Title: Hfm1 (Probable ATP-dependent DNA helicase HFM1), Mus musculus

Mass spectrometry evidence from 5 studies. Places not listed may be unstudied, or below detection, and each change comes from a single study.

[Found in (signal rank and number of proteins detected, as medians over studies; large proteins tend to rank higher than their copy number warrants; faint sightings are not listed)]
• cortical GFP-negative cells; rank 2900 of 4700 (1 study)
• spermatocytes; rank 4800 of 7000 (1 study)

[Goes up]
• sorted male germ cells from mouse testis | zygotene vs leptotene spermatocytes | 6.6x (n=3)

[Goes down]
• medium conditioned for 24 h by gonadal white adipose tissue adipocytes from high-fat-diet-fed mice | medium from Atg7 knockout adipocytes vs medium from wild type adipocytes, both on high-fat diet | 2.2x (n=4)
• sorted male germ cells from mouse testis | early diplotene vs late pachytene spermatocytes | 3.8x (n=3)
• testes of postnatal day 14 mice | Stra8-Cre Rnu11 (U11 snRNA) knockout vs control | 1.6x (n=3)

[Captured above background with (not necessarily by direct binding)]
• anti-FLAG pull-downs from testis nuclear extracts of adult mice | Flag-EZH1 pull-down vs untagged control | quantified only in EZH1-Flag (n=3)
• anti-FLAG pull-downs from testis nuclear extracts of adult mice | Flag-EZH2 pull-down vs untagged control | quantified only in EZH2-Flag (n=2)